# TCDM_03043 (Nucleoporin (NUP54/57)) in Trypanosoma cruzi

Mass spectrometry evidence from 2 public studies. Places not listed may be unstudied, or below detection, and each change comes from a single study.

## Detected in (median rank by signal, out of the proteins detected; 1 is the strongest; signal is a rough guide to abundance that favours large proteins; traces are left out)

- cultured cells — no. 1900 of 3500 (2 studies, 1500 to 2200)
- cultured cells (Trypanosoma cruzi with Rattus norvegicus) — no. 2100 of 3100 (1 study)

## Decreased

- Trypanosoma cruzi Sylvio X10 cell culture-derived trypomastigotes from infected H9-C2 cardiomyocyte cultures vs Trypanosoma cruzi Sylvio X10 epimastigotes from axenic culture | cell-derived trypomastigotes vs epimastigotes | 1.6x (n=4)